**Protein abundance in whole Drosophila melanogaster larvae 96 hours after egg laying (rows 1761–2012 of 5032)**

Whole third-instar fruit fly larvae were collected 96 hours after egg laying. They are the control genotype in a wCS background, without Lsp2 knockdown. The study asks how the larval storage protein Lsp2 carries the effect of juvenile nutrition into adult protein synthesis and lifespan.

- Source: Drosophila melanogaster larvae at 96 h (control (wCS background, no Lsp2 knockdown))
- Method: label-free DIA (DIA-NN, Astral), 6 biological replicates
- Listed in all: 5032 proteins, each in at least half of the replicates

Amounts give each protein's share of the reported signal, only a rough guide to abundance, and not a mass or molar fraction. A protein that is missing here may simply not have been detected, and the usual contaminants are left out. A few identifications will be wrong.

rank,gene,protein_name,amount (ppm),seen_in
1761,Dmel\CG5787,LD23647p,66,6/6
1762,Dmel\CG5376,Uncharacterized protein,66,6/6
1763,pum,Maternal protein pumilio,66,6/6
1764,Ugt317A1,RE07815p,66,6/6
1765,whd,carnitine O-palmitoyltransferase,66,6/6
1766,scrib,"Scribble, isoform Q",66,6/6
1767,Cpr60D,"Cuticular protein 60D, isoform A",66,6/6
1768,CSN8,COP9 signalosome complex subunit 8,66,6/6
1769,Pgant5,Polypeptide N-acetylgalactosaminyltransferase 5,66,6/6
1770,Flo1,Flotillin-1,66,6/6
1771,RnpS1,LD23870p,66,6/6
1772,Npc1b,NPC intracellular cholesterol transporter 1 homolog 1b,66,6/6
1773,Rheb,GTP-binding protein Rheb homolog,66,6/6
1774,Nup54,Probable nucleoporin Nup54,66,6/6
1775,Pp1alpha-96A,Serine/threonine-protein phosphatase alpha-1 isoform,65,6/6
1776,Rtc1,Probable RNA 3'-terminal phosphate cyclase-like protein,65,6/6
1777,lwr,Dorsal interacting protein 4,65,6/6
1778,eIF2Bdelta,Translation initiation factor eIF2B subunit delta,65,6/6
1779,Jasper,"JIL-1 anchoring and stabilizing protein, isoform A",65,6/6
1780,koi,Klaroid protein,65,6/6
1781,Jon66Cii,Jonah 66Cii,65,6/6
1782,Dmel\CG5515,FI08802p,65,5/6
1783,NdufAF4,NADH dehydrogenase [ubiquinone] 1 alpha subcomplex assembly factor 4,65,6/6
1784,SNF4Agamma,LD22662p,65,6/6
1785,Polr2B,DNA-directed RNA polymerase II subunit RPB2,65,6/6
1786,CT42567,Putative inorganic phosphate cotransporter,65,6/6
1787,CAH7,Carbonic anhydrase,65,6/6
1788,BicD,Protein bicaudal D,65,6/6
1789,CkIalpha,Casein kinase I isoform alpha,65,6/6
1790,Nedd8,Ubiquitin-like protein NEDD8,65,6/6
1791,Rbcn-3B,"Rabconnectin-3B, isoform A",65,6/6
1792,Dmel\CG1105,LD44267p,65,6/6
1793,Pect,ethanolamine-phosphate cytidylyltransferase,64,6/6
1794,EG:103E12.2,GH18858p,64,6/6
1795,Heatr1,HEAT repeat-containing protein 1 homolog,64,6/6
1796,CG10162,Tr-type G domain-containing protein,64,6/6
1797,Dmel\CG9360,RH17287p,64,6/6
1798,mRpL12,GM03767p,64,6/6
1799,CT14230,DUF753 domain-containing protein,64,6/6
1800,Spn77Ba,Serine protease inhibitor 77Ba,64,6/6
1801,Ppox,Protoporphyrinogen oxidase,64,6/6
1802,GM130,Golgi matrix protein 130 kD,64,6/6
1803,mRpS22,GH07821p,64,6/6
1804,nrv3,"Nervana 3, isoform E",64,6/6
1805,Dmel\CG12177,RE18811p,64,6/6
1806,Nrd1,FI23714p1,64,6/6
1807,Polr3C,DNA-directed RNA polymerase III subunit RPC3,64,6/6
1808,Dmel\CG32069,Immediate early response 3-interacting protein 1,64,6/6
1809,MagR,"Iron-sulfur cluster assembly 1 homolog, mitochondrial",63,6/6
1810,Galt,Probable galactose-1-phosphate uridylyltransferase,63,6/6
1811,Dmel\CG8768,GH17516p,63,6/6
1812,Dmel\CG7378,Dual specificity protein phosphatase,63,6/6
1813,CG8907-RB,FI19927p1,63,6/6
1814,dl,Embryonic polarity protein dorsal,63,6/6
1815,PpD3,protein-serine/threonine phosphatase,63,6/6
1816,Dmel\CG14445,"Uncharacterized protein, isoform C",63,6/6
1817,CG9112,Reticulocalbin-3,63,6/6
1818,Dmel\CG5131,Mitochondrial inner membrane protease ATP23,63,6/6
1819,Dmel\CG17032,RE41485p,63,6/6
1820,oya,guanylate kinase,63,6/6
1821,mEFTs,"Elongation factor Ts, mitochondrial",63,6/6
1822,Dmel\CG7632,SD17025p,63,6/6
1823,Dmel\CG3226,Calcyclin-binding protein,63,6/6
1824,CG33169,Single-pass membrane and coiled-coil domain-containing protein 4 homolog,62,6/6
1825,BG:DS01759.2,"Uncharacterized protein, isoform A",62,6/6
1826,Fitm2,Acyl-coenzyme A diphosphatase FITM2,62,6/6
1827,Papss,"PAPS synthetase, isoform E",62,6/6
1828,EndoB,"Endophilin B, isoform A",62,6/6
1829,qm,"Quemao, isoform A",62,6/6
1830,BEST:GH09055,Zinc carboxypeptidase A 1,62,6/6
1831,Osbp,Oxysterol-binding protein,62,6/6
1832,CG31879,LD45607p,62,6/6
1833,Ugt37C2,"UDP-glycosyltransferase family 37 member C2, isoform A",62,6/6
1834,mfas,MIP15217p,62,6/6
1835,Dmel\CG7182,LD21269p,62,6/6
1836,Dmel\CG1441,Fatty acyl-CoA reductase,62,6/6
1837,Lamtor3,Ragulator complex protein LAMTOR3 homolog,62,6/6
1838,Psi,LD35640p,62,6/6
1839,crq,Protein croquemort,62,6/6
1840,Rok,Rho-associated protein kinase,62,6/6
1841,Bcat,Branched-chain-amino-acid aminotransferase,62,6/6
1842,Ndc1,Nucleoporin Ndc1,62,6/6
1843,CG5721,Armadillo repeat-containing protein 6 homolog,62,6/6
1844,Itpr,"Inositol 1,4,5-trisphosphate receptor",61,6/6
1845,Acat2,acetyl-CoA C-acetyltransferase,61,6/6
1846,uncNacbeta,Transcription factor BTF3,61,6/6
1847,Abcd3,"Peroxisomal membrane protein 70 kDa, isoform C",61,6/6
1848,tws,Protein phosphatase PP2A 55 kDa regulatory subunit,61,6/6
1849,Cln3,Battenin,61,6/6
1850,Sat,SD26038p,61,6/6
1851,gammaSnap1,Gamma-soluble NSF attachment protein,61,6/6
1852,sqa,"Spaghetti-squash activator, isoform C",61,6/6
1853,mor,"Moira, isoform B",61,6/6
1854,Spg7,"Paraplegin, isoform A",61,6/6
1855,GstT4,GH16740p,61,6/6
1856,Dmel\CG5068,Protein phosphatase methylesterase 1,61,6/6
1857,Imp,"IGF-II mRNA-binding protein, isoform L",61,6/6
1858,Dmel\CG12848,IP05433p,61,6/6
1859,Hsp26,Heat shock protein 26,61,6/6
1860,c12.2,"C12.2, isoform A",61,6/6
1861,AOX3,"Aldehyde oxidase 3, isoform A",61,6/6
1862,kto,Mediator of RNA polymerase II transcription subunit 12,61,4/6
1863,Nup62,Nuclear pore glycoprotein p62,60,6/6
1864,Ccp84Ad,Ccp84Ad,60,6/6
1865,BcDNA:GH11984,"Uncharacterized protein, isoform D",60,6/6
1866,eIF2Bepsilon,Translation initiation factor eIF2B subunit epsilon,60,6/6
1867,CG4827-RA,MIP06385p,60,6/6
1868,Cbp20,Nuclear cap-binding protein subunit 2,60,6/6
1869,Src42A,Tyrosine-protein kinase Src42A,60,6/6
1870,SKI3,LP07472p,60,6/6
1871,vkg,"Viking, isoform A",60,6/6
1872,Su(var)205,Heterochromatin protein 1,60,6/6
1873,Prp6,Pre-mRNA-processing factor 6,60,6/6
1874,Golgin97,"Centrosomin's beautiful sister, isoform B",60,6/6
1875,f-cup,Leucine-rich repeat protein soc-2 homolog,60,4/6
1876,Dmel\CG12321,Proteasome assembly chaperone 2,60,6/6
1877,Pfdn6,Probable prefoldin subunit 6,60,6/6
1878,Cdk1,Cyclin-dependent kinase 1,60,6/6
1879,dMEMO,Protein MEMO1,60,6/6
1880,zip,"Zipper, isoform F",60,6/6
1881,levy,"Levy, isoform A",60,6/6
1882,sw,Cytoplasmic dynein 1 intermediate chain,60,6/6
1883,grsm,"Granny smith, isoform F",59,6/6
1884,Dmel\CG5162,FI01450p,59,6/6
1885,Dmel\CG3420,RE40412p,59,6/6
1886,Tret1,Trehalose transporter 1,59,6/6
1887,mRpS28,FI07234p,59,6/6
1888,Prat,Amidophosphoribosyltransferase,59,6/6
1889,Mtch,LD43650p,59,6/6
1890,Dhx15,ATP-dependent RNA helicase DHX15 homolog,59,6/6
1891,GstD8,Glutathione S transferase D8,59,6/6
1892,Dmel\CG9394,RH02475p,59,6/6
1893,Cpr97Ea,"Cuticular protein 97Ea, isoform B",59,6/6
1894,Dmel\CG15879,AB hydrolase-1 domain-containing protein,59,6/6
1895,eff,Ubiquitin-conjugating enzyme E2-17 kDa,59,6/6
1896,Ddrgk1,DDRGK domain-containing protein 1,58,6/6
1897,CAH9,Carbonic anhydrase,58,6/6
1898,hui,CG10200,58,6/6
1899,Cpr97Eb,Cuticular protein 97Eb,58,6/6
1900,Mybbp1A,Myb-binding protein 1A,58,6/6
1901,bonsai,Small ribosomal subunit protein uS15m,58,6/6
1902,Rrp40,Exosome complex component RRP40,58,6/6
1903,primo-1,Low molecular weight phosphotyrosine protein phosphatase 1,58,6/6
1904,Mccc2,"Probable methylcrotonoyl-CoA carboxylase beta chain, mitochondrial",58,6/6
1905,eIF4G2,"Eukaryotic translation initiation factor 4G2, isoform A",58,4/6
1906,Dmel\CG42376,GH09380p1,58,6/6
1907,E(bx),"Enhancer of bithorax, isoform H",58,6/6
1908,Flo2,Flotillin-2,58,6/6
1909,Nmt,Glycylpeptide N-tetradecanoyltransferase,58,6/6
1910,Otud6,ubiquitinyl hydrolase 1,58,6/6
1911,GLS,glutaminase,58,6/6
1912,Dmel\CG8507,LD29322p,58,6/6
1913,Ars2,Serrate RNA effector molecule homolog,58,6/6
1914,mRpS7,Small ribosomal subunit protein uS7m,58,6/6
1915,10737,"Uncharacterized protein, isoform O",58,6/6
1916,Rab4,Rab4 protein,58,6/6
1917,CG10220,RH47216p,58,6/6
1918,Slmap,Sarcolemmal membrane-associated protein,58,6/6
1919,TwdlO,RT02919p,58,6/6
1920,CG12562,Aldose 1-epimerase,58,6/6
1921,l(3)neo7,U6 snRNA-associated Sm-like protein LSm8,58,6/6
1922,Cftr,"CF transmembrane conductance regulator, isoform A",58,6/6
1923,Dmel\CG7320,MIP25823p1,57,6/6
1924,Mhcl,"Myosin heavy chain-like, isoform B",57,4/6
1925,Pgant7,N-acetylgalactosaminyltransferase 7,57,6/6
1926,Fis1,Mitochondrial fission 1 protein,57,6/6
1927,san,Probable N-acetyltransferase san,57,6/6
1928,BVR,TA01656p1,57,6/6
1929,hook,Protein hook,57,6/6
1930,RanGAP,"Ran GTPase activating protein, isoform C",57,6/6
1931,fat-spondin,Spondin-1,57,6/6
1932,Dmel\CG31195,MIP05539p,57,6/6
1933,Polr2G,DNA-directed RNA polymerase II subunit RPB7,57,6/6
1934,mRpS17,GEO07594p1,57,6/6
1935,Sec16,"Secretory 16, isoform I",57,6/6
1936,Pdpr,FI22513p1,57,6/6
1937,Dmel\CG1703,ATP-binding cassette sub-family F member 1,57,6/6
1938,Cubn,Cubilin homolog,57,6/6
1939,CG10417,Probable protein phosphatase CG10417,57,6/6
1940,Rac2,Ras-related protein Rac2,57,6/6
1941,Pkc98E,Protein kinase C,57,5/6
1942,CG4666,Protein THEM6,56,6/6
1943,scb,Integrin alpha-PS3,56,6/6
1944,l(2)37Cb,RNA helicase,56,6/6
1945,Hexo2,beta-N-acetylhexosaminidase,56,6/6
1946,BG:DS00797.2,glucose-6-phosphate 1-epimerase,56,4/6
1947,prod,Regulatory protein zeste,56,6/6
1948,blp,Mitochondrial import inner membrane translocase subunit Tim16,56,6/6
1949,mPges2,FI02878p,56,6/6
1950,t,Beta-alanyl-dopamine/carcinine hydrolase,56,6/6
1951,garz,"Gartenzwerg, isoform C",56,6/6
1952,Dmel\CG10725,Chitin-binding type-2 domain-containing protein,56,6/6
1953,IscU,Iron-sulfur cluster assembly enzyme IscU,56,6/6
1954,Pdss2,"Decaprenyl diphosphate synthase subunit 2, isoform A",56,6/6
1955,Glt,Glutactin,56,6/6
1956,Dmel\CG5913,Protein FAM98B,56,6/6
1957,CG5521,Probable Rho GTPase-activating protein CG5521,56,4/6
1958,Polr1B,DNA-directed RNA polymerase I subunit RPA2,56,6/6
1959,CG15743,Putative inositol monophosphatase 3,56,6/6
1960,GstE11,"Glutathione S transferase E11, isoform A",56,6/6
1961,SRPK,non-specific serine/threonine protein kinase,56,6/6
1962,Dmel\CG1486,Pyridoxal-dependent decarboxylase domain-containing protein 1,56,6/6
1963,CG18473,Phosphotriesterase-related protein,56,6/6
1964,DNAlig1,DNA ligase 1,56,6/6
1965,Rae1,Protein Rae1,56,6/6
1966,Sec6,Exocyst complex component 3,56,6/6
1967,Capr,Caprin homolog,55,6/6
1968,Tbcb,Tubulin-binding cofactor B,55,6/6
1969,Fs(2)Ket,Importin subunit beta,55,6/6
1970,mRpL41,Large ribosomal subunit protein mL41,55,6/6
1971,puf,Ubiquitin carboxyl-terminal hydrolase puf,55,6/6
1972,Ufd1,Ubiquitin fusion degradation protein 1 homolog,55,6/6
1973,ari-1,E3 ubiquitin-protein ligase ariadne-1,55,6/6
1974,Ote,Otefin,55,6/6
1975,Cyp6d4,Probable cytochrome P450 6d4,55,6/6
1976,Pef,GH27120p,55,6/6
1977,ND-13A,"NADH dehydrogenase [ubiquinone] iron-sulfur protein 6, mitochondrial",55,3/6
1978,Npl4,Nuclear protein localization protein 4 homolog,55,6/6
1979,QC,Glutaminyl-peptide cyclotransferase,55,6/6
1980,Adsl,Adenylosuccinate lyase,55,6/6
1981,Cortactin,"Cortactin, isoform A",55,6/6
1982,Cda4,Chitin deacetylase-like 4,55,6/6
1983,pdgy,Luciferin 4-monooxygenase,55,6/6
1984,Sec3,Exocyst complex component 1,55,6/6
1985,D1,Chromosomal protein D1,55,6/6
1986,Dmel\CG31098,CHK kinase-like domain-containing protein,55,6/6
1987,Eglp4,"Entomoglyceroporin 4, isoform F",55,6/6
1988,mRpS23,Mitochondrial ribosomal protein S23,55,6/6
1989,nonA,Protein no-on-transient A,54,6/6
1990,larp,La-related protein 1,54,6/6
1991,Dmel\CG2608,LD19544p,54,6/6
1992,CG18479,protein-tyrosine-phosphatase,54,6/6
1993,Dmel\CG6707,"Phosphatidylinositol-4,5-bisphosphate 4-phosphatase",54,6/6
1994,Dmel\CG3397,GH17980p,54,6/6
1995,bsk,Stress-activated protein kinase JNK,54,6/6
1996,GstT3,"Glutathione S transferase T3, isoform B",54,6/6
1997,gw,Protein Gawky,54,6/6
1998,ND-MNLL,NADH dehydrogenase [ubiquinone] 1 beta subcomplex subunit 1,54,6/6
1999,Sdc,Syndecan,54,6/6
2000,Atat,Alpha-tubulin N-acetyltransferase 1,54,6/6
2001,CG17065,N-acetylglucosamine-6-phosphate deacetylase,54,6/6
2002,Dmel\CG15255,Metalloendopeptidase,54,6/6
2003,Usp1,BcDNA.LD22910,54,5/6
2004,Nsf2,Vesicle-fusing ATPase 2,54,6/6
2005,Polr1G,"Uncharacterized protein, isoform D",54,6/6
2006,ttm50,Mitochondrial import inner membrane translocase subunit TIM50-C,53,6/6
2007,Mon1,Vacuolar fusion protein MON1 homolog,53,5/6
2008,Cap-D3,Condensin-2 complex subunit,53,4/6
2009,P58IPK,LD25575p,53,6/6
2010,pst,GH06117p,53,6/6
2011,Datp,Bis(5'-nucleosyl)-tetraphosphatase [asymmetrical],53,6/6
2012,psq,"Pipsqueak, isoform N",53,6/6